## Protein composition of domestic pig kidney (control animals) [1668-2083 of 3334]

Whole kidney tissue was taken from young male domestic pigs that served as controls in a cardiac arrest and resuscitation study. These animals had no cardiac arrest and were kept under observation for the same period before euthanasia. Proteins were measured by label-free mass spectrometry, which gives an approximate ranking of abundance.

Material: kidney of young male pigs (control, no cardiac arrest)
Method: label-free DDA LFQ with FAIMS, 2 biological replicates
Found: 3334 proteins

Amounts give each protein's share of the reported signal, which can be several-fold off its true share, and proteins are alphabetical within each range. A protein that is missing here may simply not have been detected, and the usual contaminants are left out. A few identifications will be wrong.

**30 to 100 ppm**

| Gene name | Name |
| --- | --- |
| A0A287BMT4 | Ig-like domain-containing protein |
| A0A5G2QIM9 | Myosin motor domain-containing protein |
| AAK1 | AP2-associated protein kinase 1 |
| AAMDC | Uncharacterized protein |
| AARSD1 | Alanyl-tRNA editing protein Aarsd1 |
| ABCB10 | Uncharacterized protein |
| ABCB8 | ATP binding cassette subfamily B member 8 |
| ABHD10 | Abhydrolase domain containing 10, depalmitoylase |
| ACBD5 | Acyl-CoA-binding domain-containing protein 5 |
| ACIN1 | Apoptotic chromatin condensation inducer 1 |
| ACOT6 | Uncharacterized protein |
| ACOT8 | Acyl-CoA thioesterase 8 |
| ACP1 | Low molecular weight phosphotyrosine protein phosphatase |
| ACTR1B | Actin related protein 1B |
| ADPGK | ADP dependent glucokinase |
| AGK | Acylglycerol kinase, mitochondrial |
| AHCYL1 | Adenosylhomocysteinase like 1 |
| AIMP1 | Aminoacyl tRNA synthetase complex interacting multifunctional protein 1 |
| ALDH16A1 | Aldehyde dehydrogenase 16 family member A1 |
| AMDHD2 | N-acetylglucosamine-6-phosphate deacetylase |
| AMH | Muellerian-inhibiting factor |
| AMT | Aminomethyltransferase |
| ANK2 | Uncharacterized protein |
| ANKS4B | Ankyrin repeat and SAM domain-containing protein 4B |
| AP1S1 | AP complex subunit sigma |
| AP2S1 | AP complex subunit sigma |
| AP3S2 | Clat_adaptor_s domain-containing protein |
| API5 | Apoptosis inhibitor 5 |
| APIP | Methylthioribulose-1-phosphate dehydratase |
| APPL2 | Adaptor protein, phosphotyrosine interacting with PH domain and leucine zipper 2 |
| ARF5 | ADP-ribosylation factor 5 |
| ARGLU1 | Arginine and glutamate rich 1 |
| ARHGAP18 | Rho GTPase activating protein 18 |
| ARL1 | ADP ribosylation factor like GTPase 1 |
| ARL6 | ADP-ribosylation factor-like protein 6 |
| ARL8B | Uncharacterized protein |
| ARMC10 | Armadillo repeat containing 10 |
| ARPC5 | Actin-related protein 2/3 complex subunit 5 |
| ASPSCR1 | ASPSCR1 tether for SLC2A4, UBX domain containing |
| ATAD1 | ATPase family AAA domain containing 1 |
| ATP11A | Phospholipid-transporting ATPase |
| BCAM | Basal cell adhesion molecule |
| BCAT1 | Branched-chain-amino-acid aminotransferase |
| BCKDHB | Branched chain keto acid dehydrogenase E1 subunit beta |
| BRI3BP | BRI3 binding protein |
| BTF3L4 | Transcription factor BTF3 |
| BUB3 | BUB3 mitotic checkpoint protein |
| C10H9orf64 | Queuosine salvage protein |
| CAMK2G | Calcium/calmodulin-dependent protein kinase |
| CASP3 | Caspase-3 |
| CASP6 | Caspase 6 |
| CCDC51 | Coiled-coil domain containing 51 |
| CDA | Cytidine deaminase |
| CDH1 | Cadherin-1 |
| CDK18 | Cyclin dependent kinase 18 |
| CERS2 | Ceramide synthase 2 |
| CFB | Complement factor B |
| CFH | Uncharacterized protein |
| CFL2 | Cofilin-2 |
| CHMP2A | Charged multivesicular body protein 2A |
| CLMN | Calmin |
| CLPX | ATP-dependent Clp protease ATP-binding subunit clpX-like, mitochondrial |
| CLTA | Clathrin light chain |
| CMAS | CMP-N-acetylneuraminic acid synthase |
| CNP | 2,3-cyclic-nucleotide 3-phosphodiesterase |
| CNPY2 | Saposin B-type domain-containing protein |
| COL1A2 | Collagen type I alpha 2 chain |
| COMMD4 | COMM domain containing 4 |
| COPS3 | COP9 signalosome complex subunit 3 |
| COPS7A | COP9 signalosome subunit 7A |
| COX5A | Cytochrome c oxidase polypeptide Va |
| CPNE1 | Uncharacterized protein |
| CRIP2 | Uncharacterized protein |
| CSNK2A2 | Non-specific serine/threonine protein kinase |
| CSTB | Cystatin-B |
| CTSS | Cathepsin S |
| CUL3 | Cullin 3 |
| CUL5 | Cullin-5 |
| D2HGDH | FAD-binding PCMH-type domain-containing protein |
| DBNL | Drebrin like |
| DCPS | m7GpppX diphosphatase |
| DDRGK1 | DDRGK domain-containing protein 1 |
| DERA | 2-deoxy-D-ribose 5-phosphate aldolase |
| DHODH | Dihydroorotate dehydrogenase (quinone), mitochondrial |
| DHRS3 | Dehydrogenase/reductase 3 |
| DIS3 | DIS3 homolog, exosome endoribonuclease and 3-5 exoribonuclease |
| DNAJA3 | Uncharacterized protein |
| DRG2 | Developmentally regulated GTP binding protein 2 |
| DST | Uncharacterized protein |
| DYNC1I2 | Dynein cytoplasmic 1 intermediate chain 2 |
| DYNC1LI2 | Dynein light intermediate chain |
| EEF1B | Elongation factor 1-beta |
| EIF3J | Eukaryotic translation initiation factor 3 subunit J |
| ELOB | Ubiquitin-like domain-containing protein |
| ELP1 | Elongator complex protein 1 |
| EMC1 | ER membrane protein complex subunit 1 |
| EML2 | EMAP like 2 |
| ENTPD1 | Ectonucleoside triphosphate diphosphohydrolase 1 |
| EOGT | EGF domain specific O-linked N-acetylglucosamine transferase |
| EPS15 | Epidermal growth factor receptor pathway substrate 15 |
| ETF1 | Eukaryotic peptide chain release factor subunit 1 |
| EXOC2 | Exocyst complex component 2 |
| EXOC5 | Exocyst complex component 5 |
| F11R | Junctional adhesion molecule 1 |
| FADD | FAS-associated death domain protein |
| FAHD1 | Fumarylacetoacetate hydrolase domain containing 1 |
| FAM114A1 | Family with sequence similarity 114 member A1 |
| FARS2 | Phenylalanyl-tRNA synthetase |
| FBLN5 | Fibulin-5 |
| FCHO2 | F-BAR domain only protein 2 |
| FDXR | NADPH:adrenodoxin oxidoreductase, mitochondrial |
| FHL2 | Four and a half LIM domains 2 |
| FKBP9 | Peptidylprolyl isomerase |
| FLII | FLII actin remodeling protein |
| FUCA1 | Alpha-L-fucosidase |
| FUS | FUS RNA binding protein |
| FXR1 | Agenet-like domain-containing protein |
| GAK | Cyclin G associated kinase |
| GAPVD1 | GTPase activating protein and VPS9 domains 1 |
| GART | Trifunctional purine biosynthetic protein adenosine-3 |
| GCAT | Glycine C-acetyltransferase |
| GGACT | Gamma-glutamylaminecyclotransferase |
| GLA | Alpha-galactosidase |
| GLRX3 | Glutaredoxin 3 |
| GMPPA | Mannose-1-phosphate guanyltransferase alpha |
| GMPR | GMP reductase |
| GMPS | Glutamine amidotransferase |
| GNA13 | G protein subunit alpha 13 |
| GNAQ | Guanine nucleotide-binding protein G(q) subunit alpha |
| GOLGA2 | GOLGA2L5 domain-containing protein |
| GPAT3 | Glycerol-3-phosphate acyltransferase 3 |
| GPRC5C | G protein-coupled receptor class C group 5 member C |
| GRB2 | Growth factor receptor bound protein 2 |
| GSTK1 | Glutathione S-transferase kappa |
| GYG1 | Glycogenin 1 |
| HECTD3 | HECT domain E3 ubiquitin protein ligase 3 |
| HGS | Hepatocyte growth factor-regulated tyrosine kinase substrate |
| HM13 | Histocompatibility minor 13 |
| HMGN1 | Uncharacterized protein |
| HMOX1 | Heme oxygenase |
| HPGD | 15-hydroxyprostaglandin dehydrogenase |
| HTRA2 | HtrA serine peptidase 2 |
| HYI | Putative hydroxypyruvate isomerase |
| IDH3G | Isocitrate dehydrogenase |
| ISOC1 | Isochorismatase domain containing 1 |
| ISOC2 | Isochorismatase domain containing 2 |
| IST1 | IST1 homolog |
| ITPA | Inosine triphosphate pyrophosphatase |
| KBTBD11 | Kelch repeat and BTB domain containing 11 |
| KCTD12 | Potassium channel tetramerization domain containing 12 |
| KMO | Kynurenine 3-monooxygenase |
| KPNA6 | Importin subunit alpha |
| KYNU | Kynureninase |
| LAMA4 | Uncharacterized protein |
| LAMTOR1 | Late endosomal/lysosomal adaptor and MAPK and MTOR activator 1 |
| LARS2 | Leucyl-tRNA synthetase |
| LLGL2 | LLGL scribble cell polarity complex component 2 |
| LNPEP | Leucyl and cystinyl aminopeptidase |
| LOC100513346 | Coronin |
| LOC100515857 | C-C motif chemokine |
| LOC100520329 | Amine oxidase |
| LOC100624785 | Tubulin beta chain |
| LOC100738684 | Malignant T-cell-amplified sequence |
| LOC396684 | SERPIN domain-containing protein |
| LRRC8D | Leucine rich repeat containing 8 VRAC subunit D |
| LSM6 | LSM6 homolog, U6 small nuclear RNA and mRNA degradation associated |
| LSS | Terpene cyclase/mutase family member |
| M6PR | Cation-dependent mannose-6-phosphate receptor isoform 1 |
| MAIP1 | Matrix AAA peptidase interacting protein 1 |
| MAN2A1 | Alpha-mannosidase |
| MANF | Mesencephalic astrocyte derived neurotrophic factor |
| MAP7 | Microtubule associated protein 7 |
| ME3 | Malic enzyme |
| MFN2 | Mitofusin 2 |
| MGST3 | Microsomal glutathione S-transferase 3 |
| MIA3 | Transport and Golgi organization protein 1 homolog isoform 1 |
| MMAA | Methylmalonic aciduria type A protein, mitochondrial isoform X1 |
| MOCS1 | Radical SAM core domain-containing protein |
| MPRIP | Myosin phosphatase Rho interacting protein |
| MRPS22 | Mitochondrial ribosomal protein S22 |
| MT-ATP6 | ATP synthase F(0) complex subunit a |
| MTX1 | Metaxin-1 |
| MYEF2 | Myelin expression factor 2 |
| MYG1 | MYG1 exonuclease |
| MYO1B | Myosin IB |
| NANS | AFP-like domain-containing protein |
| NAXE | NAD(P)H-hydrate epimerase |
| NCEH1 | Neutral cholesterol ester hydrolase 1 |
| NDUFB3 | Complex I-B12 |
| NDUFB9 | Complex I-B22 |
| NDUFC2 | NADH dehydrogenase [ubiquinone] 1 subunit C2 |
| NDUFS5 | Complex I-15 kDa |
| NDUFS8 | Complex I-23kD |
| NIF3L1 | NIF3-like protein 1 |
| NMNAT1 | Nicotinamide-nucleotide adenylyltransferase |
| NMT1 | Glycylpeptide N-tetradecanoyltransferase |
| NOP58 | NOP58 ribonucleoprotein |
| NRBP1 | Nuclear receptor binding protein 1 |
| NUCB1 | Nucleobindin-1 |
| NUP155 | Nucleoporin 155 |
| NUP93 | Nuclear pore complex protein Nup93 |
| OSGEP | N6-L-threonylcarbamoyladenine synthase |
| PABPC4 | Polyadenylate-binding protein |
| PAFAH1B2 | Platelet activating factor acetylhydrolase 1b catalytic subunit 2 |
| PALM2AKAP2 | AKAP2_C domain-containing protein |
| PARD6B | Par-6 family cell polarity regulator beta |
| PCYT1A | Choline-phosphate cytidylyltransferase |
| PDAP1 | PDGFA associated protein 1 |
| PDLIM2 | PDZ and LIM domain 2 |
| PM20D2 | Peptidase M20 domain containing 2 |
| PPCS | Phosphopantothenoylcysteine synthetase |
| PPM1A | Protein-serine/threonine phosphatase |
| PPM1F | Protein phosphatase, Mg2+/Mn2+ dependent 1F |
| PPP1R12A | Protein phosphatase 1 regulatory subunit |
| PPP2R5E | Serine/threonine-protein phosphatase 2A 56 kDa regulatory subunit |
| PRKAA1 | Acetyl-CoA carboxylase kinase |
| PRKAB1 | 5'-AMP-activated protein kinase subunit beta-1 |
| PRKAG1 | 5'-AMP-activated protein kinase subunit gamma-1 |
| PRKAR1A | cAMP-dependent protein kinase type I-alpha regulatory subunit |
| PRPS2 | Ribose-phosphate diphosphokinase |
| PSMB2 | Proteasome subunit beta |
| PSMD14 | 26S proteasome regulatory subunit RPN11 |
| PTPN11 | Tyrosine-protein phosphatase non-receptor type |
| PTPRD | Protein-tyrosine-phosphatase |
| RAB32 | Ras-related protein Rab-32 |
| RAB35 | RAB35, member RAS oncogene family |
| RAP2A | Ras-related protein Rap-2a |
| RBKS | Ribokinase |
| RBM39 | RNA binding motif protein 39 |
| RBM8A | RNA-binding protein 8A |
| RETN | Resistin |
| RMDN1 | Regulator of microtubule dynamics 1 |
| RMDN3 | Regulator of microtubule dynamics 3 |
| RMND1 | Required for meiotic nuclear division 1 homolog |
| RPL13A | Large ribosomal subunit protein uL13 |
| RPL18 | Large ribosomal subunit protein eL18 |
| RPL32 | Large ribosomal subunit protein eL32 |
| RPS12 | Small ribosomal subunit protein eS12 |
| RPS28 | Small ribosomal subunit protein eS28 |
| RSL1D1 | Ribosomal L1 domain containing 1 |
| RTN4IP1 | Reticulon 4 interacting protein 1 |
| SAR1B | Small COPII coat GTPase SAR1B |
| SART3 | Spliceosome associated factor 3, U4/U6 recycling protein |
| SCAMP1 | Secretory carrier-associated membrane protein 1 |
| SCYL2 | SCY1 like pseudokinase 2 |
| SEC11A | Signal peptidase complex catalytic subunit SEC11 |
| SEC61B | Protein transport protein Sec61 subunit beta |
| SEPHS1 | Selenide, water dikinase |
| SEPSECS | O-phosphoseryl-tRNA(Sec) selenium transferase |
| SERHL2 | AB hydrolase-1 domain-containing protein |
| SF3A3 | Splicing factor 3A subunit 3 isoform 1 |
| SFXN5 | Sidoreflexin |
| SLC13A3 | Solute carrier family 13 member 3 |
| SLC1A5 | Amino acid transporter |
| SLC26A6 | Solute carrier family 26 member 6 |
| SLC27A6 | Solute carrier family 27 member 6 |
| SLC34A1 | Na(+)-dependent phosphate cotransporter 2A |
| SLC45A2 | Membrane-associated transporter protein |
| SLC4A1 | Anion exchange protein |
| SLC6A8 | Transporter |
| SLK | Non-specific serine/threonine protein kinase |
| SMARCC2 | SWI/SNF related, matrix associated, actin dependent regulator of chromatin subfamily c member 2 |
| SMPD2 | Sphingomyelin phosphodiesterase 2 |
| SNRPD1 | Small nuclear ribonucleoprotein Sm D1 |
| SNX18 | Sorting nexin 18 |
| SNX9 | Sorting nexin |
| SON | SON DNA and RNA binding protein |
| SPRYD4 | SPRY domain-containing protein 4 |
| STIM1 | Stromal interaction molecule 1 |
| STS | Sulfatase domain-containing protein |
| STT3B | Dolichyl-diphosphooligosaccharide--protein glycotransferase |
| STX12 | Syntaxin 12 |
| STXBP3 | Uncharacterized protein |
| TANGO2 | Transport and golgi organization 2 homolog |
| TBRG4 | FAST kinase domain-containing protein 4 |
| THOC2 | THO complex subunit 2 |
| TIMM21 | Mitochondrial import inner membrane translocase subunit Tim21 |
| TIMM50 | Mitochondrial import inner membrane translocase subunit TIM50 |
| TM9SF4 | Transmembrane 9 superfamily member |
| TMED7 | Transmembrane emp24 domain-containing protein 7 |
| TMEM109 | Transmembrane protein 109 |
| TMEM126A | Transmembrane protein 126A isoform 1 |
| TMEM19 | Ras-related protein Rab-21 |
| TMEM33 | Transmembrane protein 33 |
| TMEM9B | TMEM9 domain family member B |
| TOM1L2 | TOM1-like protein 2 isoform 3 |
| TOMM40 | Translocase of outer mitochondrial membrane 40 |
| TOP2B | DNA topoisomerase 2 |
| TOR1AIP1 | Torsin 1A interacting protein 1 |
| TP53RK | Non-specific serine/threonine protein kinase |
| TPD52L2 | TPD52 like 2 |
| TPK1 | Thiamin pyrophosphokinase 1 |
| TPP2 | Tripeptidyl-peptidase 2 |
| TRAPPC3 | Trafficking protein particle complex subunit |
| TRAPPC4 | Trafficking protein particle complex subunit |
| TRAPPC5 | Trafficking protein particle complex subunit 5 |
| TRIM25 | Tripartite motif containing 25 |
| TRIP6 | Uncharacterized protein |
| TUBB6 | Tubulin beta chain |
| TUBG1 | Tubulin gamma chain |
| UAP1L1 | UDP-N-acetylglucosamine pyrophosphorylase 1 like 1 |
| UBA6 | Ubiquitin like modifier activating enzyme 6 |
| UBE2L3 | Ubiquitin-conjugating enzyme E2L 3 |
| UBE2V1 | Ubiquitin conjugating enzyme E2 V1 |
| UBR4 | Ubiquitin protein ligase E3 component n-recognin 4 |
| UFSP2 | Ufm1-specific protease 2 |
| USP9X | Ubiquitinyl hydrolase 1 |
| VPS36 | Vacuolar protein-sorting-associated protein 36 |
| VPS4A | Vesicle-fusing ATPase |
| WARS2 | Tryptophanyl-tRNA synthetase |
| WDR4 | tRNA (guanine-N(7)-)-methyltransferase non-catalytic subunit WDR4 |
| WDR82 | WD repeat domain 82 |
| ZNF207 | Zinc finger protein 207 |

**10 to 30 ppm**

| Gene | Protein |
| --- | --- |
| A0A286ZN89 | PDZ domain-containing protein |
| A0A480RQR3 | Arylamine N-acetyltransferase |
| A0A5G2RIM4 | Tubulin beta chain |
| ABHD6 | Abhydrolase domain containing 6, acylglycerol lipase |
| ACP6 | Acid phosphatase 6, lysophosphatidic |
| APOH | Apolipoprotein H |
| ARFGAP2 | ADP ribosylation factor GTPase activating protein 2 |
| ARFGAP3 | ADP ribosylation factor GTPase activating protein 3 |
| ATXN10 | Ataxin-10 |
| CA1 | Carbonic anhydrase |
| CALM3 | Uncharacterized protein |
| CHMP4B | Uncharacterized protein |
| CISD2 | CDGSH iron sulfur domain 2 |
| CLPP | ATP-dependent Clp protease proteolytic subunit |
| COQ7 | 5-demethoxyubiquinone hydroxylase, mitochondrial |
| CTSA | Carboxypeptidase |
| CUL4B | CULLIN_2 domain-containing protein |
| CYBRD1 | Cytochrome b reductase 1 |
| DCAF8 | Uncharacterized protein |
| DDX46 | RNA helicase |
| DIAPH1 | Diaphanous related formin 1 |
| DNAJB1 | DnaJ heat shock protein family (Hsp40) member B1 |
| EIF1AY | Eukaryotic translation initiation factor 4C |
| EIF3I | Eukaryotic translation initiation factor 3 subunit I |
| ELAC2 | ElaC homolog protein 2 |
| EML4 | EMAP like 4 |
| FAM98B | Family with sequence similarity 98 member B |
| FBLN2 | Uncharacterized protein |
| FCSK | Fucose kinase |
| FUNDC2 | FUN14 domain-containing protein 2 |
| G3BP1 | G3BP stress granule assembly factor 1 |
| GUK1 | Guanylate kinase |
| HDHD5 | Haloacid dehalogenase like hydrolase domain containing 5 |
| HNRNPDL | Heterogeneous nuclear ribonucleoprotein D-like isoform a |
| HSPH1 | Heat shock 110 kDa protein |
| ITGAV | Integrin subunit alpha V |
| ITIH2 | Inter-alpha-trypsin inhibitor heavy chain H2 |
| KHSRP | KH-type splicing regulatory protein |
| KIAA1217 | KIAA1217 |
| LOC100624333 | Acyltransferase |
| LOC100737764 | MFS domain-containing protein |
| LRATD2 | LRAT domain containing 2 |
| LRRC1 | Uncharacterized protein |
| MAGT1 | Dolichyl-diphosphooligosaccharide--protein glycosyltransferase subunit MAGT1 |
| MAP2K3 | Mitogen-activated protein kinase kinase 3 |
| MAPK3 | Mitogen-activated protein kinase |
| MCU | Calcium uniporter protein |
| MICU1 | Mitochondrial calcium uptake 1 |
| MRPL19 | 39S ribosomal protein L19, mitochondrial |
| MRPL4 | Mitochondrial ribosomal protein L4 |
| MT-ND1 | NADH-ubiquinone oxidoreductase chain 1 |
| MTOR | Serine/threonine-protein kinase mTOR |
| MYDGF | Myeloid derived growth factor |
| NDUFV2 | NADH dehydrogenase [ubiquinone] flavoprotein 2, mitochondrial |
| NFS1 | Cysteine desulfurase, mitochondrial |
| NHLRC3 | NHL repeat containing 3 |
| NPLOC4 | NPL4 homolog, ubiquitin recognition factor |
| NSDHL | Sterol-4-alpha-carboxylate 3-dehydrogenase, decarboxylating isoform X1 |
| NSUN2 | NOL1/NOP2/Sun domain family member 2 |
| NT5DC1 | 5-nucleotidase domain containing 1 |
| NUP133 | Nucleoporin 133 |
| NUP205 | Nucleoporin 205 |
| PALM | Paralemmin-1 |
| PDCD10 | Programmed cell death 10 |
| PDZK1IP1 | PDZK1-interacting protein 1 |
| PHPT1 | 14 kDa phosphohistidine phosphatase |
| PHYHD1 | Carboxy-terminal domain RNA polymerase II polypeptide A small phosphatase 1 isoform X1 |
| PIK3R4 | Non-specific serine/threonine protein kinase |
| PLD3 | Phospholipase D family member 3 |
| PON2 | Paraoxonase |
| PPP6R3 | Protein phosphatase 6 regulatory subunit 3 |
| PPT1 | Palmitoyl-protein hydrolase 1 |
| PRKCA | Protein kinase C |
| PRPF6 | PRP6 homolog |
| PRRC1 | Proline rich coiled-coil 1 |
| PTPN6 | Tyrosine-protein phosphatase non-receptor type |
| PTPRF | Protein-tyrosine-phosphatase |
| PYGB | Alpha-1,4 glucan phosphorylase |
| PYGM | Alpha-1,4 glucan phosphorylase |
| RAB5A | Ras-related protein Rab-5A |
| RALB | Small monomeric GTPase |
| RTN3 | Reticulon |
| RTRAF | RNA transcription, translation and transport factor protein |
| S100A11 | Protein S100-A11 |
| SCRIB | Scribble planar cell polarity protein |
| SEC24D | SEC24 homolog D, COPII coat complex component |
| SLC12A3 | Solute carrier family 12 member 3 |
| SLC43A2 | L-type amino acid transporter 4 |
| SMU1 | Smu-1 suppressor of mec-8 and unc-52 protein homolog |
| SNX30 | Sorting nexin-30 |
| SRSF10 | Serine and arginine rich splicing factor 10 |
| SSR1 | Translocon-associated protein subunit alpha |
| SUPV3L1 | ATP-dependent RNA helicase SUPV3L1, mitochondrial |
| TCEA1 | Transcription elongation factor |
| THYN1 | Thymocyte nuclear protein 1 |
| TMBIM6 | Bax inhibitor 1 |
| TMEM70 | Transmembrane protein 70 |
| TOLLIP | Toll interacting protein |
| U2AF1 | Splicing factor U2AF 35 kDa subunit |
| UBFD1 | Ubiquitin family domain containing 1 |
| VPS13C | Vacuolar protein sorting 13 homolog C |
| VWF | von Willebrand factor |
| ZMPSTE24 | CAAX prenyl protease |